# Saccharomyces cerevisiae KEL1 Kelch repeat-containing protein 1

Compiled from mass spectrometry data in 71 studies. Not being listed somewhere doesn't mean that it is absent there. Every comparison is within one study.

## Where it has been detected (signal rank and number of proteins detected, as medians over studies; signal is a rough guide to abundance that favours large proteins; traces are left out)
  colonies | #810 of 2500 (1 study)
  cultured cells | #1300 of 3400 (61 studies, middle half 1100 to 1500)

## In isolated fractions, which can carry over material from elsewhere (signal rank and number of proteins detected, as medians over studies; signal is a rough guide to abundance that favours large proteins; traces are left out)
  cultured cells, crude membranes | #250 of 3500 (1 study)
  cultured cells, insoluble fraction | #430 of 3300 (1 study)
  cultured cells, chromatin | #920 of 4600 (1 study)
  cultured cells, carbonate-washed membranes | #780 of 2900 (1 study)
  cultured cells, nucleus | #880 of 3400 (1 study)

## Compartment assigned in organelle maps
  actin-associated | yeast cells
  actin cytoskeleton | yeast cells

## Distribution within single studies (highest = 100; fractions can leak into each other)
  fractions of cultured cells: crude membranes 100, ER membranes, Rtn1 immunoisolation 88, whole 55, carbonate-washed membranes 40

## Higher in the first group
  Saccharomyces cerevisiae chemostat cultures at dilution rate 0.2 per hour; nitrogen limitation (C/N 50) vs carbon limitation: 1.4× (n=2)
  Saccharomyces cerevisiae cells; 37 °C for 60 min vs 25 °C, Hsf1-depleted Msn2/4-deleted cells: 1.9× (n=3)
  Saccharomyces cerevisiae anchor-away strain cells; Hsf1 depletion with Msn2/Msn4 deletion vs control strain, at 42 °C for 30 min: 1.6× (n=3)
  haploid Saccharomyces cerevisiae cells grown in SCD medium; prior heat shock vs no heat shock, 1 h glucose starvation: 1.6× (n=4)
  mitochondria isolated from Saccharomyces cerevisiae YPH499 cells; 37 °C vs 23 °C in wild type: 1.6× (n=4)

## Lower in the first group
  BY4741 yeast cells; NatB catalytic subunit (naa20) knockout vs wild type, both in synthetic complete medium at 30 °C: 1.9× (n=4)

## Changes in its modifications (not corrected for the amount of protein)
  S1003 phosphorylation (P38853): W303 Saccharomyces cerevisiae cells synchronized in G1 with alpha factor and released; nocodazole mitotic arrest (90 min) vs early S-phase (30 min) after release from G1: 1.5× lower (n=3)
  S1003 phosphorylation (P38853): Saccharomyces cerevisiae wild-type cells grown in synthetic dextrose complete medium; nitrogen starvation vs exponential growth, wild type: 2× higher (n=6)
  S1003 phosphorylation (P38853): Saccharomyces cerevisiae BY4741 cells; starvation vs exponential growth: 40× higher (n=2)
  S1009 phosphorylation (P38853): Saccharomyces cerevisiae wild-type cells grown in synthetic dextrose complete medium; nitrogen starvation vs exponential growth, wild type: 1.8× higher (n=6)
  S1022 phosphorylation (P38853): Saccharomyces cerevisiae wild-type cells grown in synthetic dextrose complete medium; nitrogen starvation vs exponential growth, wild type: 1.9× higher (n=6)
  S1085 phosphorylation (P38853): Saccharomyces cerevisiae cells grown in synthetic dextrose complete medium; rapamycin for 1 h vs untreated, in npr1 deletion cells: 1.5× higher (n=3)
  S1161 phosphorylation (P38853): Saccharomyces cerevisiae cells grown in SD medium; 8 days of starvation vs exponential growth, both untreated: 1.8× higher (n=3)
  S1161 phosphorylation (P38853): Saccharomyces cerevisiae cells grown in SD medium; heat shock vs exponential growth, both untreated: 2.1× higher (n=3)
  S20 phosphorylation (P38853): Saccharomyces cerevisiae BY4741 cells; starvation vs exponential growth: 4.1× lower (n=2)
  S25 phosphorylation (P38853): Saccharomyces cerevisiae BY4741 cells; starvation vs exponential growth: 3.9× higher (n=2)
  S483 phosphorylation (P38853): Saccharomyces cerevisiae wild-type cells grown in synthetic dextrose complete medium; nitrogen starvation vs exponential growth, wild type: 2× lower (n=6)
  S494 phosphorylation (P38853): Saccharomyces cerevisiae cells grown in synthetic dextrose complete medium; rim15 deletion vs wild type, both treated with rapamycin for 1 h: 2.3× lower (n=3)
  S494 phosphorylation (P38853): Saccharomyces cerevisiae cells grown in synthetic dextrose complete medium; rapamycin for 1 h vs untreated, in npr1 deletion cells: 1.6× lower (n=3)
  S494 phosphorylation (P38853): Saccharomyces cerevisiae wild-type cells grown in synthetic dextrose complete medium; nitrogen starvation vs exponential growth, wild type: 4.3× lower (n=6)
  S503 phosphorylation (P38853): Saccharomyces cerevisiae cells grown in SD medium; 8 days of starvation vs exponential growth, both untreated: 2.3× lower (n=3)
  S503 phosphorylation (P38853): Saccharomyces cerevisiae cells grown in SD medium; heat shock vs exponential growth, both untreated: 2.6× lower (n=3)
  S503 phosphorylation (P38853): Saccharomyces cerevisiae wild-type cells grown in synthetic dextrose complete medium; nitrogen starvation vs exponential growth, wild type: 1.9× lower (n=6)
  S503 phosphorylation (P38853): Saccharomyces cerevisiae BY4741 cells; starvation vs exponential growth: quantified only in Exponential (n=2)
  S566 phosphorylation (P38853): Saccharomyces cerevisiae cells grown in SD medium; 8 days of starvation vs exponential growth, both untreated: 3.2× higher (n=3)
  S566 phosphorylation (P38853): Saccharomyces cerevisiae cells grown in SD medium; heat shock vs exponential growth, both untreated: 2.6× higher (n=3)
  S596 phosphorylation (P38853): Saccharomyces cerevisiae cells grown in SD medium; heat shock vs exponential growth, both untreated: quantified only in exponential untreated (n=3)
  S596 phosphorylation (P38853): Saccharomyces cerevisiae BY4741 cells; starvation vs exponential growth: 3.6× lower (n=2)
  S621 phosphorylation (P38853): Saccharomyces cerevisiae cells grown in synthetic dextrose complete medium; npr1 deletion vs wild type, both treated with rapamycin for 1 h: 7.4× lower (n=3)
  S621 phosphorylation (P38853): Saccharomyces cerevisiae wild-type cells grown in synthetic dextrose complete medium; nitrogen starvation vs exponential growth, wild type: 11× higher (n=6)
  S621 phosphorylation (P38853): Saccharomyces cerevisiae BY4741 cells; starvation vs exponential growth: 7.1× lower (n=2)
  S647 phosphorylation (P38853): Saccharomyces cerevisiae wild-type cells grown in synthetic dextrose complete medium; nitrogen starvation vs exponential growth, wild type: 2.1× higher (n=6)
  S67 phosphorylation (P38853): Saccharomyces cerevisiae cells grown in SD medium; heat shock vs exponential growth, both untreated: 4.4× lower (n=3)
  S67 phosphorylation (P38853): Saccharomyces cerevisiae BY4741 cells; starvation vs exponential growth: quantified only in Exponential (n=2)
  S691 phosphorylation (P38853): Saccharomyces cerevisiae wild-type cells grown in synthetic dextrose complete medium; nitrogen starvation vs exponential growth, wild type: 3.2× higher (n=6)
  S703 phosphorylation (P38853): Saccharomyces cerevisiae wild-type cells grown in synthetic dextrose complete medium; nitrogen starvation vs exponential growth, wild type: 1.8× higher (n=6)
  S703 phosphorylation (P38853): Saccharomyces cerevisiae BY4741 cells; starvation vs exponential growth: 3.3× higher (n=2)
  S734 phosphorylation (P38853): Saccharomyces cerevisiae cells grown in SD medium; 8 days of starvation vs exponential growth, both untreated: 15× higher (n=3)
  S734 phosphorylation (P38853): Saccharomyces cerevisiae cells grown in SD medium; heat shock vs exponential growth, both untreated: 2.8× higher (n=3)
  S748 phosphorylation (P38853): W303 Saccharomyces cerevisiae cells synchronized in G1 with alpha factor and released; nocodazole mitotic arrest (90 min) vs early S-phase (30 min) after release from G1: 2.9× higher (n=3)
  S748 phosphorylation (P38853): Saccharomyces cerevisiae BY4741 cells; starvation vs exponential growth: 1.7× lower (n=2)
  S94 phosphorylation (P38853): Saccharomyces cerevisiae cells grown in synthetic dextrose complete medium; rim15 deletion vs wild type, both treated with rapamycin for 1 h: 3.2× lower (n=3)
  S94 phosphorylation (P38853): Saccharomyces cerevisiae cells grown in SD medium; heat shock vs exponential growth, both untreated: 4.8× lower (n=3)
  S94 phosphorylation (P38853): Saccharomyces cerevisiae BY4741 cells; starvation vs exponential growth: 9.2× lower (n=2)
  S97 phosphorylation (P38853): Saccharomyces cerevisiae wild-type cells grown in synthetic dextrose complete medium; nitrogen starvation vs exponential growth, wild type: 1.7× higher (n=6)
  T18 phosphorylation (P38853): Saccharomyces cerevisiae BY4741 cells; starvation vs exponential growth: 19× lower (n=2)
  T35 phosphorylation (P38853): Saccharomyces cerevisiae wild-type cells grown in synthetic dextrose complete medium; nitrogen starvation vs exponential growth, wild type: 1.5× lower (n=6)
  T463 phosphorylation (P38853): Saccharomyces cerevisiae wild-type cells grown in synthetic dextrose complete medium; nitrogen starvation vs exponential growth, wild type: 2.5× lower (n=6)
  T465 phosphorylation (P38853): Saccharomyces cerevisiae cells grown in synthetic dextrose complete medium; rim15 deletion vs wild type, both treated with rapamycin for 1 h: 2.5× lower (n=3)
  T465 phosphorylation (P38853): Saccharomyces cerevisiae wild-type cells grown in synthetic dextrose complete medium; nitrogen starvation vs exponential growth, wild type: 2.4× lower (n=6)
  T467 phosphorylation (P38853): Saccharomyces cerevisiae cells grown in SD medium; 8 days of starvation vs exponential growth, both untreated: quantified only in day 8 untreated (n=3)
  T467 phosphorylation (P38853): Saccharomyces cerevisiae wild-type cells grown in synthetic dextrose complete medium; nitrogen starvation vs exponential growth, wild type: 3.2× lower (n=6)
  T47 phosphorylation (P38853): Saccharomyces cerevisiae wild-type cells grown in synthetic dextrose complete medium; nitrogen starvation vs exponential growth, wild type: 1.7× lower (n=6)
  T480 phosphorylation (P38853): Saccharomyces cerevisiae wild-type cells grown in synthetic dextrose complete medium; nitrogen starvation vs exponential growth, wild type: 2.5× lower (n=6)
  T572 phosphorylation (P38853): Saccharomyces cerevisiae cells grown in synthetic dextrose complete medium; rim15 deletion vs wild type, both treated with rapamycin for 1 h: 2.3× lower (n=3)
  T572 phosphorylation (P38853): Saccharomyces cerevisiae wild-type cells grown in synthetic dextrose complete medium; nitrogen starvation vs exponential growth, wild type: 3.3× lower (n=6)
  T604 phosphorylation (P38853): Saccharomyces cerevisiae cells grown in synthetic dextrose complete medium; rim15 deletion vs wild type, both treated with rapamycin for 1 h: 2.8× lower (n=3)
  T604 phosphorylation (P38853): Saccharomyces cerevisiae wild-type cells grown in synthetic dextrose complete medium; nitrogen starvation vs exponential growth, wild type: 5.4× lower (n=6)
  T618 phosphorylation (P38853): Saccharomyces cerevisiae wild-type cells grown in synthetic dextrose complete medium; nitrogen starvation vs exponential growth, wild type: 4.5× higher (n=6)
  T626 phosphorylation (P38853): Saccharomyces cerevisiae wild-type cells grown in synthetic dextrose complete medium; nitrogen starvation vs exponential growth, wild type: 2.2× lower (n=6)
  T626 phosphorylation (P38853): Saccharomyces cerevisiae BY4741 cells; starvation vs exponential growth: 4.8× lower (n=2)
  T648 phosphorylation (P38853): Saccharomyces cerevisiae wild-type cells grown in synthetic dextrose complete medium; nitrogen starvation vs exponential growth, wild type: 1.7× lower (n=6)
  T729 phosphorylation (P38853): Saccharomyces cerevisiae cells grown in SD medium; 8 days of starvation vs exponential growth, both untreated: quantified only in day 8 untreated (n=3)